== Ccdc56 – Cytochrome c oxidase assembly factor 3, mitochondrial in Drosophila melanogaster ==

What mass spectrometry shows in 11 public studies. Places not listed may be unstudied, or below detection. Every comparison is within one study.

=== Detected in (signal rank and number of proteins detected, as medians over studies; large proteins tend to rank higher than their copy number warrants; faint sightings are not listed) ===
flight muscle [no. 600 of 2200 (1 study)]
prepupa [no. 1200 of 6900 (1 study)]
larva [no. 1400 of 5100 (2 studies, 1200 to 1600)]
whole body [no. 1200 of 3100 (3 studies, 860 to 1400)]
female reproductive tract [no. 1200 of 1700 (1 study)]
testis [no. 2300 of 5700 (1 study)]
head [no. 2100 of 3800 (3 studies, 650 to 2200)]

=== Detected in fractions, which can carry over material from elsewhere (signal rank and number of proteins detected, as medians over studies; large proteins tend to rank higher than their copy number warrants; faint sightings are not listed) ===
Kc167 cells, nucleus [no. 760 of 3600 (1 study)]